## gstA (Protein GstA) in Pseudomonas putida

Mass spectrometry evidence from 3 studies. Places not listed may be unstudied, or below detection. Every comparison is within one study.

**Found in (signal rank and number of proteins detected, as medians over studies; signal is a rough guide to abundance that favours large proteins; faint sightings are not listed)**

cultured cells  rank 1600 of 2700 (2 studies, 990 to 2200)

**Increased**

CRISPRi PP_0751+PP_4192 vs control strain [Pseudomonas putida KT2440 CRISPRi strains engineered for isoprenol production]: 2.3x (n=3)

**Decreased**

isoprenol vs no isoprenol [Pseudomonas putida KT2440 strain HGL0496 cultured in M9 glucose medium]: quantified only in 0496 no isoprenol (n=3)
isoprenol vs no isoprenol [Pseudomonas putida KT2440 strain HGL0500 cultured in M9 glucose medium]: 2x (n=3)